Title: Mus musculus Kcnq5, Potassium voltage-gated channel subfamily KQT member 5

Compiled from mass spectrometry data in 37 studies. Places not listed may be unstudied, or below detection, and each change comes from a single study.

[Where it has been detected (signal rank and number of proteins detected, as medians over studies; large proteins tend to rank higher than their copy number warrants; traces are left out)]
  frontal cortex	no. 2500 of 5400 (2 studies, 1700 to 3300)
  striatum	no. 3200 of 8300 (2 studies, 2300 to 4000)
  prefrontal cortex	no. 3400 of 6200 (3 studies, 3000 to 3700)
  hippocampus	no. 3700 of 6900 (6 studies, 1600 to 4700)
  brain	no. 4200 of 6800 (6 studies, 1500 to 5700)
  cerebral cortex	no. 4200 of 6700 (6 studies, 3300 to 4900)
  cortical neurons	no. 5200 of 8600 (1 study)
  glomeruli	no. 5800 of 9700 (1 study)
  thalamus	no. 5600 of 8800 (1 study)
  primary neurons	no. 6300 of 9200 (1 study)

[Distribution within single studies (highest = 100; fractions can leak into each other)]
  frontal cortex 100, hippocampus 74, olfactory bulb 74, striatum 46, down to tectum 29

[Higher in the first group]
  membrane fraction of bone marrow cells from INR leukemic mice cultured ex vivo | methyl beta-cyclodextrin (24 h) vs vehicle | 1.6× (n=3)
  CD8+ T cells from wild-type mice | CD3/CD28 stimulation for 48 h vs not stimulated, Foxk1 knockout | quantified only in KO 48 h (n=4)
  murine T cells | hypoxia vs normoxia, wild type | 2.4× (n=4)

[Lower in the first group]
  membrane fraction of bone marrow cells from INR leukemic mice co-cultured with bone marrow endothelial cells | Compound 27 Elovl1 inhibitor (7 days) vs vehicle | quantified only in 7 d vehicle (n=3)
  cultured primary mouse mast cells | IgE and IL-4 vs untreated | quantified only in untreated (n=4)

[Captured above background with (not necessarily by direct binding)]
  biotin-poly-dG (15-mer) pull-downs from brain lysate of 16-week-old C57BL/6J mice vs biotin-poly-dA (15-mer) pull-downs from brain lysate of 16-week-old C57BL/6J mice | poly-dG pull-down vs poly-dA pull-down | quantified only in poly-dG (n=2)
  anti-FLAG pull-downs from NP40 lysates of cerebral cortex of adult mice | Kcnq2-FLAG pull-down vs non-FLAG wild-type control | quantified only in Kcnq2-FLAG (n=4)
  BioID streptavidin pull-downs from cultured mouse cortical neurons | GRIA2 BioID pull-down vs luciferase BioID control | 2× (n=3)

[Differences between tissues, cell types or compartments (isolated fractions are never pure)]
  Mus musculus synaptic membranes | cerebellum vs hippocampus, males | 1.6× higher (n=4)

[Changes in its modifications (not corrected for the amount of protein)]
  S448 phosphorylation (Q9JK45): mouse Ba/F3 pro-B cells expressing JAK2 | ruxolitinib and EPO vs EPO alone, wild-type JAK2 | 3.6× higher (n=4)
  S450 phosphorylation (Q9JK45): mouse Ba/F3 pro-B cells expressing JAK2 | JAK2 V617F vs wild-type JAK2, both untreated | quantified only in WT untreated (n=4)
  S832 phosphorylation (Q9JK45): mouse Ba/F3 pro-B cells expressing JAK2 | JAK2 V617F vs wild-type JAK2, both untreated | quantified only in WT untreated (n=4)
  S832 phosphorylation (Q9JK45): cultured hippocampal neurons from mouse embryos (DIV21) | high KCl (56 mM, 5 min) vs low KCl (5.6 mM, 5 min) | 1.4× lower (n=4)